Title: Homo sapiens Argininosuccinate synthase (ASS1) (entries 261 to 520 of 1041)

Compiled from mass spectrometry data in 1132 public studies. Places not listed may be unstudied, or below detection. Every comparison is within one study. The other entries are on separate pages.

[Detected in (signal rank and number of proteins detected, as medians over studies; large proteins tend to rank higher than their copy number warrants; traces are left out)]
gastric tumor stroma | #570 of 1500 (1 study)
prefrontal cortex | #1000 of 5100 (2 studies, 390 to 1700)
U937 cells | #1100 of 5400 (6 studies, 530 to 4300)
Hs 766T cells | #760 of 2700 (1 study)
HEK293 Flp-In cells | #1300 of 8400 (1 study)
left atrium | #1100 of 5300 (1 study)
craniopharyngioma | #1100 of 5300 (1 study)
lung airway cells | #570 of 1500 (1 study)
ChiPS4 cells | #920 of 3900 (1 study)
lung tumor | #1000 of 4700 (5 studies, 450 to 1200)
Mast97 cells | #1400 of 8700 (1 study)
cultured cancer cells | #1400 of 8300 (1 study)
CA1 region of hippocampus | #1100 of 5300 (1 study)
HepAD38 cells | #990 of 4400 (1 study)
anus | #760 of 2600 (1 study)
melanoma | #1200 of 6100 (2 studies, 1000 to 1300)
jejunal mucosa | #1200 of 6400 (1 study)
left ventricle myocardium | #790 of 2700 (2 studies, 780 to 800)
KM12L4a cells | #1100 of 5600 (1 study)
HEK293A cells | #1000 of 4400 (1 study)
Huh7 cells (Homo sapiens with SARS coronavirus) | #1200 of 6500 (1 study)
hESC-derived organoids | #1300 of 7200 (1 study)
HFFF2 cells (Homo sapiens with Human betaherpesvirus 5) | #1300 of 6800 (1 study)
dorsolateral prefrontal cortex | #830 of 2800 (1 study)
brainstem | #980 of 4000 (1 study)
right atrium | #1100 of 5200 (2 studies, 1000 to 1200)
semen | #660 of 1800 (1 study)
urothelial tumoroids | #970 of 3800 (1 study)
cerebral organoids | #1200 of 6100 (7 studies, 140 to 3300)
LNCaP AI cells | #1300 of 6700 (1 study)
2102Ep cells | #890 of 3200 (1 study)
U-87 MG cells | #1100 of 5200 (4 studies, 1000 to 2300)
pancreas | #1100 of 4500 (5 studies, 250 to 1100)
SQ20B cells | #910 of 3200 (1 study)
stratum corneum | #960 of 3500 (1 study)
bronchial epithelial cells (Homo sapiens with Severe acute respiratory syndrome coronavirus 2) | #1200 of 5400 (1 study)
white matter | #980 of 3600 (3 studies, 760 to 1600)
trigeminal ganglion | #780 of 2300 (1 study)
embryoid bodies | #1400 of 7200 (1 study)
small airway | #840 of 2600 (1 study)
Purkinje cells | #960 of 3400 (1 study)
SW1990 cells | #1400 of 7000 (1 study)
ascending colon | #790 of 2300 (1 study)
HFF-1 cells | #1100 of 4700 (4 studies, 880 to 1500)
NALM-6 cells | #1500 of 8100 (1 study)
gingival crevicular fluid | #500 of 880 (1 study)
dermal fibroblasts | #1300 of 5700 (9 studies, middle half 480 to 1400)
HSC-6 cells | #960 of 3200 (1 study)
D283 Med cells | #1700 of 9600 (1 study)
nasal mucosa | #1100 of 4000 (1 study)
fibroblasts | #1400 of 6800 (5 studies, 780 to 3200)
OCI-AML3 cells | #1100 of 4300 (3 studies, 610 to 3000)
bronchial epithelial cells (Homo sapiens with Severe acute respiratory syndrome-related coronavirus) | #1300 of 5400 (1 study)
pheochromocytoma cells | #1000 of 3600 (1 study)
skeletal muscle | #840 of 2300 (14 studies, middle half 750 to 1200)
EGI-1 cells | #1300 of 5800 (1 study)
ERα-CALUX cells | #1200 of 4700 (1 study)
MOLT-4 cells | #1300 of 5600 (2 studies, 550 to 2100)
Huh1 cells | #1300 of 5900 (2 studies, 910 to 1800)
colorectal cancer organoids | #1200 of 4600 (4 studies, 270 to 2400)
lung | #1000 of 3400 (9 studies, middle half 780 to 1100)
urothelial cells | #1500 of 7500 (1 study)
intervertebral disc | #660 of 1400 (1 study)
Capan-2 cells | #1300 of 4900 (1 study)
NP/inner annulus fibrosus | #570 of 990 (1 study)
RERF-LC-KJ cells | #1000 of 3300 (1 study)
Merkel cell carcinoma xenograft tumor (Homo sapiens with Mus musculus) | #1900 of 11000 (1 study)
PeTa cells | #1100 of 3700 (1 study)
kidney organoids | #1100 of 3800 (2 studies, 630 to 1600)
OCI-AML2 cells | #1300 of 5200 (2 studies, 680 to 2000)
HepG2 cells | #1400 of 6000 (20 studies, middle half 820 to 1700)
skeletal muscle myotubes | #1100 of 3400 (2 studies, 930 to 1200)
entorhinal cortex | #1300 of 4800 (1 study)
foreskin fibroblasts | #1000 of 3000 (3 studies, 700 to 1000)
SKOV3-IP1 cells | #1500 of 6300 (1 study)
retina | #1200 of 4100 (2 studies, 780 to 1600)
metastatic tumor | #850 of 2100 (1 study)
cerebral cortex | #1400 of 5500 (5 studies, 1100 to 1900)
Jurkat cells | #1500 of 6500 (12 studies, middle half 660 to 2900)
induced neurons | #1500 of 6700 (4 studies, 180 to 3800)
cardiac fibroblasts | #920 of 2400 (1 study)
DKFZ-BT66 cells | #1400 of 5700 (1 study)
head and neck squamous cell carcinoma tumor | #1800 of 9200 (1 study)
iPS cells | #1100 of 3400 (5 studies, 710 to 1600)
renal proximal tubular epithelial cells (Homo sapiens with BK polyomavirus) | #1600 of 7500 (1 study)
renal proximal tubular epithelial cells | #1600 of 7500 (1 study)
urothelial cells (Homo sapiens with BK polyomavirus) | #1600 of 7500 (1 study)
differentiated neural progenitor cells | #1500 of 5900 (1 study)
olfactory neuroepithelial cells | #1000 of 2900 (1 study)
hippocampus | #1200 of 4200 (3 studies, 1200 to 1600)
HFF-1 cells (Homo sapiens with Monkeypox virus) | #1000 of 3000 (1 study)
prostate cancer cells | #1900 of 9600 (1 study)
frontal cortex | #1200 of 3900 (4 studies, 820 to 1600)
mammary gland | #590 of 950 (1 study)
pelvis | #1400 of 5400 (1 study)
epidermis of skin equivalent | #1200 of 3700 (1 study)
U2OS cells | #1600 of 6600 (13 studies, middle half 970 to 2000)
heart left ventricle | #1400 of 5500 (3 studies, 1000 to 1700)
embryonic stem cells | #1700 of 7200 (5 studies, 1200 to 3600)
jejunal enteroids | #1600 of 6700 (1 study)
testis | #1200 of 3900 (2 studies, 670 to 1800)
granulosa cells | #1200 of 4000 (4 studies, 1000 to 1600)
tumor pericytes | #1500 of 5600 (1 study)
mesenchymal stem cells | #1600 of 6300 (3 studies, 1000 to 1800)
OCI cells | #1100 of 2900 (1 study)
left ventricle | #1400 of 5000 (5 studies, 770 to 2500)
hepatic stellate cells | #1600 of 6400 (1 study)
ovary | #1200 of 3600 (2 studies, 640 to 1700)
osteosarcoma cells | #1700 of 7100 (1 study)
EOL-1 cells | #1500 of 5900 (1 study)
SKM-1 cells | #1500 of 6000 (1 study)
nucleus pulposus | #580 of 830 (1 study)
inner annulus fibrosus | #630 of 970 (1 study)
vertebra | #1500 of 5700 (1 study)
HLE-B3 cells | #1400 of 4600 (1 study)
epithelium overlying fibroblastic foci | #1000 of 2500 (1 study)
Caco-2 cells (Homo sapiens with Severe acute respiratory syndrome coronavirus 2) | #1400 of 5100 (4 studies, 860 to 2300)
lung alveoli | #840 of 1700 (1 study)
HT-29 cells | #1900 of 9100 (3 studies, 1800 to 2900)
CFPAC-1 cells | #980 of 2300 (1 study)
pancreatic cancer cell lines | #1200 of 3500 (1 study)
HGEK-16 gingival keratinocytes (Homo sapiens with Aggregatibacter actinomycetemcomitans) | #1200 of 3300 (1 study)
iPSC-derived cardiomyocytes | #1600 of 6200 (5 studies, 720 to 2900)
HGEK-16 gingival keratinocytes (Homo sapiens with Aggregatibacter aphrophilus) | #1200 of 3300 (1 study)
oral squamous cell carcinoma | #1400 of 4600 (1 study)
middle temporal gyrus | #1200 of 3200 (1 study)
astrocytes | #1300 of 4000 (2 studies, 440 to 2200)
sperm | #1200 of 3300 (8 studies, middle half 680 to 1600)
T-ALL cells | #960 of 2100 (1 study)
right ventricle myocardium | #1100 of 2600 (1 study)
QBI-293 cells | #1800 of 7000 (1 study)
HAP1 cells | #1800 of 7100 (9 studies, middle half 1400 to 3900)
seminal vesicle | #910 of 1800 (1 study)
Flp-In 293 cells | #1900 of 7700 (1 study)
heart | #1400 of 4200 (3 studies)
WaGa cells (Homo sapiens with Merkel cell polyomavirus) | #1400 of 4200 (1 study)
mature scar | #810 of 1400 (1 study)
MDA-MB-436 cells | #880 of 1600 (1 study)
MDA-MB-231-LM2 cells | #1600 of 5600 (1 study)
induced pluripotent stem cells | #1900 of 7300 (18 studies, middle half 1300 to 2500)
SU.86.86 cells | #1900 of 7900 (1 study)
osteoblasts | #1900 of 7100 (1 study)
amniotic fluid | #920 of 1700 (2 studies, 870 to 980)
iPSC-derived retinal pigment epithelium | #1900 of 7600 (1 study)
dermis | #1100 of 2500 (2 studies)
H4 cells | #1600 of 5100 (1 study)
lung adenocarcinoma cells | #1900 of 7100 (2 studies, 1400 to 2300)
outer annulus fibrosus | #870 of 1500 (1 study)
SNU-C5 cells (Homo sapiens with Escherichia coli) | #2100 of 9100 (1 study)
293T cells (Homo sapiens with Severe acute respiratory syndrome coronavirus 2) | #2000 of 7600 (1 study)
Kasumi-1 cells | #1500 of 4200 (1 study)
SNU-C5 cells | #2000 of 8000 (1 study)
HGEK-16 gingival keratinocytes (Homo sapiens with Aggregatibacter aphrophilus with Aggregatibacter actinomycetemcomitans) | #1300 of 3300 (1 study)
carotid atherosclerotic plaque | #1300 of 3000 (2 studies, 1100 to 1400)
bronchoalveolar lavage fluid | #1300 of 3200 (2 studies, 1100 to 1500)
NCI-H1568 cells | #1900 of 7200 (1 study)
fibroblastic foci | #1000 of 2000 (2 studies, 860 to 1200)
WI-38 cells | #1200 of 2500 (1 study)
Huh7 cells (Homo sapiens with MERS coronavirus) | #1900 of 6900 (1 study)
HFFF-TERT fibroblasts (Homo sapiens with Human betaherpesvirus 5) | #2000 of 7000 (2 studies, 1000 to 2900)
QH cells | #1400 of 3500 (1 study)
dentate gyrus | #1600 of 4900 (1 study)
NUGC cells | #1100 of 2200 (1 study)
medulla oblongata | #1300 of 2900 (1 study)
skeletal muscle fibers | #1200 of 2400 (3 studies, 1000 to 1400)
temporal cortex | #1600 of 4800 (2 studies, 1400 to 1900)
MDA-MB-231 cells | #1800 of 5600 (16 studies, middle half 710 to 2900)
decidua | #1000 of 1900 (1 study)
femoral artery | #1500 of 3600 (1 study)
Hs 578T cells | #1800 of 5800 (1 study)
myospheres | #1200 of 2500 (1 study)
mural thrombus | #1000 of 1700 (1 study)
AsPC-1 cells | #1500 of 4000 (3 studies, 1300 to 2600)
intervertebral disc (Homo sapiens with Mycobacterium tuberculosis) | #900 of 1400 (1 study)
RCC4 cells | #1900 of 6300 (1 study)
Huh7 cells | #2100 of 7300 (8 studies, middle half 1400 to 2700)
iPSC-derived cardiac cells | #2000 of 6800 (1 study)
SW48 cells | #1400 of 3400 (1 study)
PC-3 cells | #2000 of 6900 (5 studies, 160 to 5200)
urothelial tumor cells | #1500 of 3700 (1 study)
HCT116 cells | #1900 of 5700 (28 studies, middle half 1400 to 2400)
BxPC-3 cells | #1400 of 3400 (2 studies, 1400 to 1500)
myoblasts | #1500 of 3400 (1 study)
pancreatic duct-like organoids | #1800 of 5200 (2 studies, 1100 to 2500)
T-REx-293 cells | #2100 of 7100 (2 studies, 2000 to 2300)
infrarenal aorta | #1200 of 2300 (1 study)
cortical organoids | #1800 of 4800 (3 studies, 1200 to 3200)
fibroblasts (Homo sapiens with Human betaherpesvirus 5) | #2100 of 6900 (1 study)
HEK293 cells | #2000 of 6200 (36 studies, middle half 1400 to 2500)
myoblasts (Homo sapiens with Zika virus) | #1500 of 3300 (1 study)
iPSC-derived astrocytes | #2100 of 6900 (3 studies, 680 to 3100)
esophageal epithelium | #1300 of 2500 (1 study)
22Rv1 cells | #2000 of 5900 (2 studies, 56 to 3900)
low-grade serous ovarian cancer cells | #1500 of 3400 (1 study)
kidney tubular epithelial cells | #2500 of 9200 (1 study)
astrocytes (Homo sapiens with Severe acute respiratory syndrome coronavirus 2) | #2000 of 5600 (1 study)
prostate tumor orthograft (Homo sapiens with Mus musculus) | #1400 of 2700 (1 study)
interventricular septum | #2000 of 5400 (1 study)
cerebellum | #1600 of 3700 (3 studies, 840 to 1800)
glioblastoma tumor | #1500 of 3100 (1 study)
temporal artery | #1700 of 4200 (1 study)
RKO cells | #2100 of 5900 (3 studies, 910 to 4700)
colon cancer cells | #2100 of 6100 (1 study)
H460 cells | #1900 of 4800 (2 studies, 1800 to 1900)
H292 cells | #1100 of 1700 (1 study)
HGEK-16 gingival keratinocytes | #1500 of 3100 (1 study)
MDA-MB-415 cells | #1700 of 4000 (1 study)
sensorimotor cortex | #1500 of 3200 (1 study)
HEK293T cells | #2000 of 5600 (29 studies, middle half 1400 to 2900)
lentoid bodies | #2600 of 8700 (1 study)
premotor cortex | #1700 of 3700 (1 study)
AMO-1 cells | #2000 of 5300 (1 study)
MEG-01 cells | #2400 of 7400 (1 study)
gastric tumor tissue immune cells | #1100 of 1600 (1 study)
induced hepatocytes | #2100 of 5900 (1 study)
ovarian clear cell carcinoma cells | #2200 of 6100 (1 study)
iPSC-derived myoblasts | #2100 of 5700 (1 study)
Huh7 cells (Homo sapiens with Severe acute respiratory syndrome coronavirus 2) | #2100 of 5900 (2 studies, 1600 to 2700)
MIA PaCa-2 cells | #2300 of 6500 (6 studies, 1500 to 3200)
BT-474 cells | #2100 of 5800 (4 studies, 1900 to 3400)
substantia nigra | #2000 of 5000 (2 studies, 1400 to 2600)
PLB-985 cells | #2200 of 5900 (1 study)
293T cells | #2100 of 5400 (2 studies)
pelvis bone marrow | #2100 of 5500 (1 study)
medulloblastoma | #2500 of 7700 (2 studies, 590 to 4500)
iPSC-derived cardiomyocyte differentiation culture | #1900 of 4400 (1 study)
MKN45 cells | #1400 of 2400 (1 study)
keratinocytes | #1900 of 4200 (5 studies, 98 to 2500)
Calu-3 cells | #2500 of 7400 (2 studies, 2000 to 3100)
EA.hy926 cells | #2600 of 7900 (2 studies, 1400 to 3800)
NUGC-4 cells | #1400 of 2300 (1 study)
Ewing sarcoma xenograft tumors (Homo sapiens with Mus musculus) | #2200 of 5600 (1 study)
alveolar type 2 epithelial cells | #1500 of 2600 (1 study)
iPSC-derived midbrain dopaminergic neurons | #2500 of 6800 (2 studies, 1100 to 3800)
A549 cells (Homo sapiens with Severe acute respiratory syndrome coronavirus 2) | #2300 of 6000 (2 studies, 2300 to 2400)
SUIT-2 cells | #1500 of 2500 (1 study)
astrocytes (Homo sapiens with Human immunodeficiency virus 1 with Severe acute respiratory syndrome coronavirus 2) | #2300 of 5600 (1 study)
muscle-tendon tissue | #1700 of 3000 (1 study)
pluripotent stem cell-derived neurons | #2000 of 4100 (1 study)
bone marrow mesenchymal progenitor cells | #1800 of 3500 (1 study)
cancer-associated fibroblasts | #2600 of 6700 (2 studies, 1700 to 3400)
SCC-25 cells | #1800 of 3300 (1 study)
HFFF-TERT fibroblasts (Homo sapiens with human cytomegalovirus) | #2400 of 5800 (1 study)
RT-112 cells | #1600 of 2600 (1 study)
MM6 cells | #2500 of 5900 (1 study)
Mono-Mac-6 cells | #2500 of 6000 (1 study)
LP-1 cells | #3000 of 8100 (1 study)
imBMEP-A cells | #2000 of 3500 (1 study)
OPM-2 cells | #3000 of 8100 (1 study)
motor cortex | #1800 of 3000 (1 study)
CD4+CCR6+ T cells | #2400 of 5000 (1 study)
cancer cell lines | #2800 of 6900 (2 studies, 2700 to 2900)
iPSC-derived cortical neurons | #2500 of 5500 (2 studies, 650 to 4400)
VL-17A cells | #2700 of 6100 (1 study)
brainstem organoids | #1900 of 3000 (1 study)
Calu-3 cells (Homo sapiens with Severe acute respiratory syndrome coronavirus 2) | #3000 of 7400 (3 studies, 2000 to 3500)
H1975 cells | #1900 of 3000 (1 study)
JSQ-3 cells | #2000 of 3300 (1 study)
intestine | #1800 of 2600 (1 study)
PEO1 cells | #2800 of 6300 (1 study)